# Caenorhabditis elegans T20D4.11-like domain-containing protein (CELE_ZK105.1) [Q965Z4]

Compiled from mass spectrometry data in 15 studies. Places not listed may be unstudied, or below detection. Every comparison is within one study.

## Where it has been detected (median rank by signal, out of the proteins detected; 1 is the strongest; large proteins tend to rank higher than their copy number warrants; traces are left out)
* adult worm  no. 64 of 1900 (1 study)
* germline  no. 500 of 720 (1 study)
* whole organism  no. 1900 of 3800 (5 studies, 1300 to 2800)
* whole body  no. 2500 of 5100 (2 studies, 2000 to 3000)
* whole animal  no. 2700 of 5200 (2 studies, 2600 to 2700)
* young adult  no. 3400 of 5400 (1 study)

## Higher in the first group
* adult day 10 vs adult day 1 — single whole adult Caenorhabditis elegans worms — 56× (n=10)
* adult day 5 vs adult day 1 — single whole adult Caenorhabditis elegans worms — 29× (n=11)
* adult day 10 vs adult day 5 — single whole adult Caenorhabditis elegans worms — 1.9× (n=10)
* day 6 vs day 0, wild type — insoluble protein aggregates from Caenorhabditis elegans — quantified only in wt D6 (n=3)
* added Hsp16.2 vs no added chaperone — insoluble fraction of lysate from non-synchronized hsp-17 deletion Caenorhabditis elegans heated at 37 °C — 2.8× (n=4)
* day 5 vs day 1 of adulthood, wild type — whole adult C. elegans worms — 2.7× (n=4)
* day 15 vs day 1 of adulthood, wild type — whole adult C. elegans worms — 6.7× (n=4)
* tif-1A RNAi vs control RNAi at adult day 12 — whole adult Caenorhabditis elegans worms fed E. coli HT115 — 2.6× (n=5)
* adult day 12 vs adult day 2, both control RNAi — whole adult Caenorhabditis elegans worms fed E. coli HT115 — 3.7× (n=5)
* cisplatin (300 ug/ml, 6 h) vs untreated — 1-day-old adult Caenorhabditis elegans wild-type worms — 1.6× (n=4)

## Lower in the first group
* mobility class C vs mobility class A — single whole aged Caenorhabditis elegans worms — 2.7× (n=10)
* mobility class C vs mobility class B — single whole aged Caenorhabditis elegans worms — 2.8× (n=10)
* added Sip1 vs no added chaperone — insoluble fraction of lysate from non-synchronized hsp-17 deletion Caenorhabditis elegans heated at 37 °C — 1.7× (n=4)
* daf-2(e1370) vs wild type, both at day 15 of adulthood — whole adult C. elegans worms — 2.1× (n=4)
* ncl-1 RNAi vs control RNAi at adult day 2 — whole adult Caenorhabditis elegans worms fed E. coli HT115 — 1.8× (n=5)